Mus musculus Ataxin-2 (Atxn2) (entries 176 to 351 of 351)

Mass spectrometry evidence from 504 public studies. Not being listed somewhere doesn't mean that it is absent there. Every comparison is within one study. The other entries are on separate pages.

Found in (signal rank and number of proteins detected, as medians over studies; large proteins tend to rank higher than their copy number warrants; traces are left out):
• gonadal white adipocytes: #3600 of 7600 (1 study)
• subcutaneous adipose tissue: #3900 of 8700 (1 study)
• aorta: #2800 of 4600 (2 studies, 2300 to 3300)
• thymus: #3700 of 7900 (2 studies, 3600 to 3800)
• γδT17 cells: #3300 of 6100 (1 study)
• pancreatic islets: #3500 of 7200 (4 studies, 2500 to 3900)
• mini-oocytes: #3300 of 6000 (1 study)
• paw skin: #3600 of 6900 (2 studies, 3500 to 3600)
• Ba/F3 cells: #3100 of 5300 (2 studies, 3100 to 3200)
• hematopoietic progenitor cells: #3500 of 6600 (1 study)
• reprogrammed hepatocytes: #2700 of 3800 (1 study)
• lung: #3500 of 6300 (14 studies, middle half 2300 to 3900)
• thoracic aorta: #3900 of 7900 (1 study)
• visceral adipose tissue: #4100 of 8700 (1 study)
• gonadal adipose tissue: #3500 of 6400 (1 study)
• activated B cells: #3900 of 7800 (2 studies, 3400 to 4400)
• quadriceps muscle: #3000 of 4700 (2 studies, 2600 to 3500)
• colon (Mus musculus with Citrobacter rodentium): #3100 of 4700 (1 study)
• glomerulus: #3500 of 6100 (3 studies, 2900 to 3900)
• preCFU-E bone marrow progenitors: #3000 of 4400 (1 study)
• hypothalamus: #3700 of 6700 (4 studies, 2800 to 4100)
• CD4+ T cells: #3800 of 7100 (5 studies, 3000 to 4900)
• stomach: #4000 of 7700 (3 studies, 3700 to 4000)
• forearm bone: #3700 of 6400 (1 study)
• J774A.1 cells: #3500 of 5900 (1 study)
• small intestine: #3500 of 6000 (2 studies, 2300 to 4800)
• hippocampal graft (Homo sapiens with Mus musculus): #4100 of 7600 (1 study)
• cytotoxic T cells: #3800 of 6800 (3 studies, 3800 to 4400)
• large intestine: #4000 of 7300 (1 study)
• peritoneal exudate cells: #3200 of 4700 (1 study)
• B cells: #4000 of 7100 (2 studies, 3300 to 4600)
• brain endothelial cells: #3800 of 6400 (2 studies, 3600 to 4000)
• kidney tubules: #3900 of 6100 (2 studies, 3500 to 4300)
• macrophages: #3700 of 5500 (2 studies, 3600 to 3800)
• femur: #4000 of 6200 (1 study)
• peritoneal macrophages: #4300 of 6800 (1 study)
• subcutaneous white adipose tissue: #4500 of 7100 (2 studies, 3600 to 5300)
• kidney glomerulus: #5100 of 8800 (1 study)
• spinal cord macrophages: #5500 of 8400 (1 study)

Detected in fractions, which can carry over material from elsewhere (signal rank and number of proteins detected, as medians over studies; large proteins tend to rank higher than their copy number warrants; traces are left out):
• MIN6 cells, extracellular vesicles: #95 of 1100 (1 study)
• testis, 80S ribosomes: #310 of 1300 (1 study)
• iKras PDAC cells, RNA-bound proteins (OOPS interface): #580 of 2200 (1 study)
• liver, post-nuclear supernatant: #830 of 3800 (1 study)
• brown adipose tissue, mitochondria: #990 of 4300 (1 study)
• J774 macrophages, light membranes: #860 of 3100 (1 study)
• stem cells, chromatin: #1200 of 4600 (1 study)
• spinal cord, insoluble fraction: #1100 of 3800 (1 study)
• hepatic stellate cells, membranes: #1100 of 3900 (1 study)
• heart left ventricle, soluble fraction: #1100 of 3800 (1 study)
• C2C12 cells, cytoplasm: #1600 of 6900 (1 study)
• bone marrow, cytoplasm: #2100 of 8000 (1 study)
• cerebral cortex, synaptoneurosomes: #2600 of 8600 (1 study)

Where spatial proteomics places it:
• 40s ribosomal subunit: E14TG2a cells
• 40S ribosome: E14TG2a cells

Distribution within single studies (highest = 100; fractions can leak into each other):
• blastocyst 100, morula 53, 8-cell embryo 29, late 1-cell embryo 23, down to 4-cell embryo 15
• heart 100, liver 97, brain 96, small intestine 95, down to bone marrow 30
• dorsal root ganglion 100, dorsal spinal cord 55, paw skin 50, sciatic nerve 49
• fractions of neural stem cells: cytosol 100, whole 63, nucleus 27

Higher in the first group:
• primary B cells from mouse lymph nodes, activated in culture; LPS + IL-4 stimulation vs naive: 3.1-fold (n=3)
• primary B cells from mouse lymph nodes; activated vs naive: 3.5-fold (n=3)
• CD19+ B cells sorted from lymph nodes of adult C57BL/6 mice; LPS and IL-4 (24 h) vs naive: 2.1-fold (n=3)
• splenic CD23+ B cells from mice, purified and stimulated in vitro; TLR9 ligand added vs none, in wild-type B cells stimulated with anti-IgM and anti-CD40: 1.4-fold (n=4)
• B cells purified from lymph nodes of adult C57BL/6 mice; anti-CD40 + IL-4 (40 h) vs naive: 2.4-fold (n=3)
• B cells purified from lymph nodes of adult C57BL/6 mice; anti-IgM (40 h) vs naive: 1.8-fold (n=3)
• B cells purified from lymph nodes of adult C57BL/6 mice; anti-IgM + anti-CD40 (40 h) vs naive: 2.5-fold (n=3)
• B cells purified from lymph nodes of adult C57BL/6 mice; anti-IgM + anti-CD40 + IL-4 (40 h) vs naive: 3.3-fold (n=3)
• B cells purified from lymph nodes of adult C57BL/6 mice; anti-IgM + IL-4 (40 h) vs naive: 3.3-fold (n=3)
• blastocysts from C57BL/6J female x PWK/PhJ male mice, cultured in vitro from 8-cell embryos vs full-grown oocytes of C57BL/6J female mice; blastocyst vs full-grown oocyte: quantified only in Blastocyst (n=2)
• CD8+ T cells from wild-type mice; CD3/CD28 stimulation for 48 h vs not stimulated, Foxk1 knockout: 2-fold (n=4)
• decellularized extracellular matrix of colon from mice; DSS colitis day 80 vs healthy: 3.5-fold (n=5)
• mouse E14Tg2a embryonic stem cells; serum/LIF steady state vs 2iL ground state: 1.6-fold (n=3)
• mouse E14Tg2a embryonic stem cells; epiblast-like stem cells (72 h) vs 2iL ground state: 1.5-fold (n=3)
• mouse E14Tg2a embryonic stem cells; 2iL to serum/LIF for 1 day vs 2iL: 2-fold (n=3)
• mouse E14Tg2a embryonic stem cells; 2iL to serum/LIF for 3 days vs 2iL: 1.7-fold (n=3)
• inguinal white adipose tissue of adult male C57BL/6J mice; high-fat diet-induced obesity vs chow-fed control: 2-fold (n=5)
• liver of C57BL/6N-background mice; Apc/Smad4 intestinal cancer cachexia vs wild-type littermates, males: 1.3-fold (n=2)
• mouse macrophages in culture; Neisseria OMVs (50 µg/mL, 24 h) vs PBS: 1.5-fold (n=3)
• oocyte-like cells (mini-oocytes) induced in culture from mouse embryonic stem cells vs fully grown oocytes collected from ovaries of mice; 4F mini-oocytes (day 21) vs in vivo fully grown oocytes: 3.1-fold (n=3)
• oocyte-like cells (mini-oocytes) induced in culture from mouse embryonic stem cells vs fully grown oocytes collected from ovaries of mice; 8F mini-oocytes (day 21) vs in vivo fully grown oocytes: 3.6-fold (n=3)
• mouse RAW264.7 macrophage cell line; IFN-γ and LPS (24 h) vs untreated: 5.1-fold (n=3, technical repeats)
• sorted blood reticulocytes of mice; Maea conditional knockout vs wild type: 1.7-fold (n=3)
• sorted blood reticulocytes of mice; Ypel5 conditional knockout vs wild type: 1.8-fold (n=3)
• sorted blood reticulocytes of mice; Ube2h conditional knockout (Vav1-Cre) vs wild type: 2.6-fold (n=3)
• sorted blood reticulocytes of mice; Maea conditional knockout (Vav1-Cre) vs wild type: 2.9-fold (n=2)
• subcutaneous white adipose tissue of adult male C57BL/6 mice; high-fat diet vs control diet: 2.3-fold (n=6)
• subcutaneous white adipose tissue of adult male C57BL/6 mice; high-fat diet in low responders vs control diet: 2.6-fold (n=5)
• subcutaneous white adipose tissue of male C57BL/6J mice; cold (5 °C) vs thermoneutral (30 °C), 3 weeks: 2.2-fold (n=5)

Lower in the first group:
• cultured Kras-driven mouse cancer cells (PMXS vector control line); interferon gamma vs untreated: 1.5-fold (n=3)
• cultured primary cortical neurons from mouse embryos (DIV7); glutamate (240 min) vs untreated: 1.5-fold (n=3)
• primary cortical neurons cultured from E16.5 C57BL/6 mouse embryos; NMDA-induced chemical LTD vs untreated: 1.5-fold (n=4)
• NP-40 soluble fraction of left ventricles of 14-17 week old mice; Rbm20 R636Q knock-in vs wild type: 1.3-fold (n=6)
• J774.2 mouse macrophage cells; Mycobacterium tuberculosis infection (MOI 5, 24 h) vs uninfected: 1.6-fold (n=3)
• oocytes isolated from mouse ovaries; postnatal day 15 vs day 10: 3.7-fold (n=6)
• small intestinal crypts of young mice; dietary restriction vs ad libitum feeding: 2-fold (n=4)
• spleen of C57BL/6J mice; 4 weeks vs 1 week of age: 1.5-fold (n=10)

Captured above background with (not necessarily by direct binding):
• co-immunoprecipitates from cultured mouse hippocampal neurons (DIV 20); alpha-adducin pull-down vs control IgG: quantified only in adducin bait (n=2)
• streptavidin pull-downs from L3-L5 dorsal root ganglia of adult mice fed biotin water; Advillin-Cre TurboID vs Cre-negative control, both given biotin water: 5-fold (n=8)
• streptavidin pull-downs of BirA*-fusion proximity labeling in mouse embryonic fibroblasts (MEFs); BirA*-Roquin-1 pull-down vs BirA* alone: 27-fold (n=4)
• anti-FLAG pull-downs from Eif4a2-knockout mouse embryonic stem cells; FLAG-Eif4a2 isoform 1 pull-down vs empty FLAG vector: 170-fold (n=3)
• anti-FLAG pull-downs from Eif4a2-knockout mouse embryonic stem cells; FLAG-Eif4a2 PTC pull-down vs empty FLAG vector: 8-fold (n=3)
• anti-ARID1A pull-downs from mouse embryonic stem cells vs anti-rabbit IgG pull-downs from mouse embryonic stem cells; anti-ARID1A pull-down vs rabbit IgG control: 3.5-fold (n=3)
• anti-mAID pull-downs from nuclear extracts of mouse embryonic stem cells with endogenous BRD2-mAID-V5; BRD2 (anti-mAID) pull-down vs IgG control: quantified only in BRD2 pull-down (n=3)
• anti-HDAC6 pull-downs from mouse fibroblast cells; HDAC6 pull-down in wild-type vs HDAC6 knockout cells, both unstressed: 2.1-fold (n=3)
• streptavidin pull-downs of biotinylated proteins from mouse im-PSC-C2 pancreatic fibroblasts; BirA*-LPP proximity labelling vs BirA* alone: 5.8-fold (n=3)
• streptavidin pull-downs of biotinylated proteins from mouse im-PSC-C2 pancreatic fibroblasts; BirA*-TRIP6 proximity labelling vs BirA* alone: 24-fold (n=3)
• chromatin immunoprecipitates from formaldehyde-crosslinked liver of C57BL/6N mice; PROX1 pull-down vs IgG control: 2.5-fold (n=4)
• co-immunoprecipitations from mouse N2A cells expressing HA-tagged human SFPQ variants or empty vector; wild-type SFPQ pull-down vs empty vector: 3-fold (n=4)
• co-immunoprecipitations from mouse N2A cells expressing HA-tagged human SFPQ variants or empty vector; altSFPQ pull-down vs empty vector: 3.8-fold (n=4)
• co-immunoprecipitations from mouse N2A cells expressing HA-tagged human SFPQ variants or empty vector; NLS-truncated SFPQ pull-down vs empty vector: 3.7-fold (n=4)
• co-immunoprecipitations from mouse N2A cells expressing HA-tagged human SFPQ variants or empty vector; wild-type SFPQ pull-down vs empty vector, both under oxidative stress: 2.8-fold (n=4); this study has 2 more such comparisons
• streptavidin pull-downs of biotinylated proteins from mouse RAW264.7 macrophage cells expressing TurboID; TurboID-TTP pull-down vs TurboID alone, both after LPS for 4 h: 3-fold (n=3)
• streptavidin pull-downs of biotinylated proteins from mouse RAW264.7 macrophage cells expressing TurboID; TurboID-TTP pull-down vs TurboID alone, both after epoxomicin for 4 h: 2.9-fold (n=3)
• streptavidin pull-downs from somatosensory cortex of Sim1-Cre mice (layer 5 PT neurons); PSD-targeted TurboID vs no TurboID: 2.1-fold (n=2)
• streptavidin pull-downs of APEX2-biotinylated proteins from the substantia nigra pars compacta of adult mice with Anxa1-Cre-targeted dopamine neurons; Anxa1-Cre APEX2 pull-down vs Cre-negative control, Lrrk2 G2019S vehicle: quantified only in G2019S vehicle (n=3)

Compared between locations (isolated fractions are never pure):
• extracellular vesicles from mouse 4T1 breast cancer cells; MoVes vs large EVs: 8.5-fold lower (n=3)
• Mus musculus; dorsal spinal cord vs dorsal root ganglia: 1.8-fold lower (n=6)
• Mus musculus nuclear extract; kidney vs liver, ZT10: 1.9-fold lower (n=3)
• Mus musculus; liver vs brain: 1.3-fold higher (n=2)
• Mus musculus nuclear extract; lung vs liver, ZT7: 2.6-fold lower (n=3)
• Mus musculus nuclear extract; lung vs liver, ZT10: 3.1-fold lower (n=3)
• mouse neural stem cells; nucleus vs whole cell input: 2.4-fold lower (n=4)
• mouse neural stem cells; nucleus vs cytosol: 3.8-fold lower (n=4)
• heart tissue of mice; right atrium vs right ventricle: 1.6-fold lower (n=3)

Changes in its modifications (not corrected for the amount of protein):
• S400 phosphorylation (O70305): mouse 3T3-L1 adipocytes differentiated in culture; chronic insulin vs untreated, both insulin-stimulated: 1.8-fold higher (n=4)
• S400 phosphorylation (O70305): mouse 3T3-L1 adipocytes differentiated in culture; antimycin A vs untreated, both insulin-stimulated: 2.8-fold higher (n=4)
• S435 phosphorylation (O70305): mouse 3T3-L1 adipocytes differentiated in culture; chronic insulin vs untreated, both insulin-stimulated: 1.5-fold higher (n=4)
• S477 phosphorylation (O70305): cortex of 4-6 week-old mice; TrkC D240A;D242A knock-in vs wild type: 1.5-fold higher (n=4)
• S573 phosphorylation (O70305): mouse 3T3-L1 adipocytes differentiated in culture; dexamethasone vs untreated, both unstimulated: 2.3-fold higher (n=4)
• S585 phosphorylation (O70305): cultured hippocampal neurons from mouse embryos (DIV21); high KCl (56 mM, 5 min) vs low KCl (5.6 mM, 5 min): 1.6-fold lower (n=4)
• S593 phosphorylation (O70305): 3T3-L1 adipocytes differentiated in culture from fibroblasts; BCNU and auranofin (2 h) vs untreated, both without insulin: 1.7-fold lower (n=4)
• S593 phosphorylation (O70305): 3T3-L1 adipocytes differentiated in culture from fibroblasts; BCNU and auranofin (2 h) vs untreated, both stimulated with insulin: 1.8-fold lower (n=4)
• S593 phosphorylation (O70305): mouse 3T3-L1 adipocytes differentiated in culture; chronic insulin vs untreated, both insulin-stimulated: 1.7-fold lower (n=4)
• S593 phosphorylation (O70305): mouse 3T3-L1 adipocytes differentiated in culture; TNF vs untreated, both insulin-stimulated: 2.4-fold higher (n=4)
• S593 phosphorylation (O70305): mouse 3T3-L1 adipocytes differentiated in culture; antimycin A vs untreated, both insulin-stimulated: 1.9-fold higher (n=4)
• S593 phosphorylation (O70305): mouse 3T3-L1 adipocytes differentiated in culture; dexamethasone vs untreated, both unstimulated: 2.8-fold higher (n=4)
• S593 phosphorylation (O70305): Erk1-knockout, Erk2-null mouse embryonic stem cells expressing analogue-sensitive Erk2 Q103A and inducible cRAF-ErT2; 1-NM-PP1 vs DMSO pretreatment, both with 4OHT induction: 1.6-fold higher (n=3)
• S593 phosphorylation (O70305): liver of mice; long-acting glucagon analogue vs vehicle, chow diet: 2.2-fold lower (n=4)
• S593 phosphorylation (O70305): mouse NIH3T3 cell clones stably expressing human Erk1; day 3 vs day 1 after plating, Erk1 R84H: 3-fold lower (n=3)
• S593 phosphorylation (O70305): mouse NMuMG mammary epithelial cells stably expressing the indicated construct; Fgfr2 lacking exon 18 overexpression vs GFP: 1.9-fold higher (n=4)
• S653 phosphorylation (O70305): hippocampus of adult male C57BL/6N mice; pilocarpine-induced status epilepticus vs mock treatment, both 4 h after, diazepam given to both: 1.3-fold lower (n=4)
• S653 phosphorylation (O70305): mouse NMuMG mammary epithelial cells stably expressing the indicated construct; Fgfr2 lacking exon 18 overexpression vs GFP: 1.9-fold higher (n=4)
• S653 phosphorylation (O70305): mouse NMuMG mammary epithelial cells stably expressing the indicated construct; Fgfr2 lacking exon 18 fused to Bicc1 vs full-length Fgfr2 fused to Bicc1: 1.7-fold higher (n=3)
• S661 phosphorylation (O70305): cultured hippocampal neurons from mouse embryos (DIV21); high KCl (56 mM, 5 min) vs low KCl (5.6 mM, 5 min): 1.9-fold lower (n=4)
• S697 phosphorylation (O70305): mouse 3T3-L1 adipocytes differentiated in culture; insulin (100 nM, 10 min) vs no insulin, in dexamethasone-treated cells: 2.2-fold lower (n=4)
• S702 phosphorylation (O70305): 3T3-L1 adipocytes differentiated in culture from fibroblasts; insulin stimulation vs no insulin, both untreated: 1.9-fold higher (n=4)
• S702 phosphorylation (O70305): mouse Ba/F3 pro-B cells expressing JAK2; JAK2 V617F vs wild-type JAK2, both untreated: 3.1-fold higher (n=4)
• S702 phosphorylation (O70305): mouse Ba/F3 cells expressing FLT3-ITD with the insertion in the juxtamembrane domain; quizartinib (1.5 h) vs untreated: 2.5-fold lower (n=4)
• S702 phosphorylation (O70305): mouse NMuMG mammary epithelial cells stably expressing the indicated construct; Fgfr2 lacking exon 18 overexpression vs GFP: 3.6-fold higher (n=4)
• S712 phosphorylation (O70305): Erk1-knockout, Erk2-null mouse embryonic stem cells expressing analogue-sensitive Erk2 Q103A and inducible cRAF-ErT2; 1-NM-PP1 vs DMSO pretreatment, both with 4OHT induction: 1.4-fold higher (n=3)
• S727 phosphorylation (O70305): hippocampus of adult male C57BL/6N mice; pilocarpine-induced status epilepticus vs mock treatment, both 4 h after, diazepam given to both: 1.8-fold lower (n=4)
• S731 phosphorylation (O70305): cultured hippocampal neurons from mouse embryos (DIV21); high KCl (56 mM, 5 min) vs low KCl (5.6 mM, 5 min): 1.3-fold higher (n=4)
• S741 phosphorylation (O70305): mouse Ba/F3 pro-B cells expressing JAK2; ruxolitinib and EPO vs EPO alone, wild-type JAK2: 1.8-fold lower (n=4)
• S741 phosphorylation (O70305): mouse Ba/F3 pro-B cells expressing JAK2 V617F; Ybx1 shRNA knockdown vs non-targeting shRNA: 1.6-fold higher (n=4)
• S741 phosphorylation (O70305): mouse Ba/F3 cells expressing FLT3-ITD with the insertion in the juxtamembrane domain; quizartinib (24 h) vs untreated: 1.9-fold lower (n=4)
• S741 phosphorylation (O70305): ULK1/ULK2 double knockout mouse embryonic fibroblasts; HBSS starvation (1 h) vs fed DMEM, in ULK1-re-expressing cells: 1.9-fold higher (n=5)
• S741 phosphorylation (O70305): hippocampus of adult male C57BL/6N mice; pilocarpine-induced status epilepticus vs mock treatment, both 4 h after, diazepam given to both: 1.4-fold lower (n=4)
• S753 phosphorylation (O70305): muscle bundles of mice; compound 258 (2 h) vs vehicle (2 h): 2.7-fold lower (n=5)
• S753 phosphorylation (O70305): mouse NIH3T3 cell clones stably expressing human Erk1; day 3 vs day 1 after plating, Erk1 R84H: 1.9-fold lower (n=3)
• S753 phosphorylation (O70305): mouse NMuMG mammary epithelial cells stably expressing the indicated construct; Fgfr2 lacking exon 18 overexpression vs GFP: 1.6-fold higher (n=4)
• S783 phosphorylation (O70305): hippocampus of adult male C57BL/6N mice; pilocarpine-induced status epilepticus vs mock treatment, both 4 h after, diazepam given to both: 1.5-fold lower (n=4)
• S827 phosphorylation (O70305): hippocampus of adult male C57BL/6N mice; pilocarpine-induced status epilepticus vs mock treatment, both 4 h after, diazepam given to both: 1.5-fold lower (n=4)
• S828 phosphorylation (O70305): mouse 3T3-L1 adipocytes differentiated in culture; LY2090314 (100 nM, 20 min) vs DMSO: 2.3-fold lower (n=4)
• S828 phosphorylation (O70305): mouse Ba/F3 pro-B cells expressing JAK2; JAK2 V617F vs wild-type JAK2, both untreated: 1.7-fold higher (n=4)
• S832 phosphorylation (O70305): mouse 3T3-L1 adipocytes differentiated in culture; chronic insulin vs untreated, both insulin-stimulated: 1.7-fold higher (n=4)
• S832 phosphorylation (O70305): mouse embryonic stem cells (E14TG2a) differentiated towards epiblast-like cells; 6 h of epiblast-like cell induction vs untreated: 2.4-fold higher (n=4)
• S832 phosphorylation (O70305): mouse embryonic stem cells (E14TG2a) differentiated towards epiblast-like cells; 24 h of epiblast-like cell induction vs untreated: 2.6-fold higher (n=4)
• S832 phosphorylation (O70305): mouse embryonic stem cells (E14TG2a) differentiated towards epiblast-like cells; 72 h of epiblast-like cell induction vs untreated: 2.7-fold higher (n=4)
• S834 phosphorylation (O70305): mouse 3T3-L1 adipocytes differentiated in culture; insulin (100 nM, 10 min) vs no insulin, in antimycin A-treated cells: 1.7-fold lower (n=4)
• S836 phosphorylation (O70305): mouse 3T3-L1 adipocytes differentiated in culture; chronic insulin vs untreated, both insulin-stimulated: 1.7-fold higher (n=4)
• S836 phosphorylation (O70305): quiescent primary lung fibroblasts from mice, grown to confluence in culture; 32 °C vs 37 °C, both in 350 mOsm/l medium: 1.3-fold higher (n=2)
• S841 phosphorylation (O70305): mouse 3T3-L1 adipocytes differentiated in culture; dexamethasone vs untreated, both unstimulated: 2.7-fold higher (n=4)
• T710 phosphorylation (O70305): 3T3-L1 adipocytes differentiated in culture from fibroblasts; BCNU and auranofin (2 h) vs untreated, both stimulated with insulin: 1.9-fold lower (n=4)
• T710 phosphorylation (O70305): mouse 3T3-L1 adipocytes differentiated in culture; chronic insulin vs untreated, both insulin-stimulated: 2.1-fold higher (n=4)
• T710 phosphorylation (O70305): cultured hippocampal neurons from mouse embryos (DIV21); high KCl (56 mM, 5 min) vs low KCl (5.6 mM, 5 min): 2.9-fold lower (n=4)
• T710 phosphorylation (O70305): mouse NIH3T3 cell clones stably expressing human Erk1; day 3 vs day 1 after plating, Erk1 R84H: 3.8-fold lower (n=3)
• T710 phosphorylation (O70305): mouse NIH3T3 cell clones stably expressing human Erk1; BVD-523 vs no inhibitor, Erk1 R84S, day 3: 2.6-fold lower (n=3)